Phospho-2-dehydro-3-deoxyheptonate aldolase (MSMEG_2799) in Mycolicibacterium smegmatis [A0QW41]

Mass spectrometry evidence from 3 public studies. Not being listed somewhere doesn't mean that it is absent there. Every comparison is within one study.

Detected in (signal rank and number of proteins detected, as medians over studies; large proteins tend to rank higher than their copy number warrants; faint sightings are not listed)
cultured cells — no. 980 of 3400 (2 studies, 910 to 1000)

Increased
riboflavin supplementation vs none — Mycolicibacterium smegmatis wild-type cells grown to mid-log phase in 7H9 medium — 1.7× (n=3)

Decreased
heat shock 45 °C for 3 h vs 37 °C, wild type — Mycolicibacterium smegmatis MC2 155 cultures grown in 7H9 medium — 4.6× (n=3)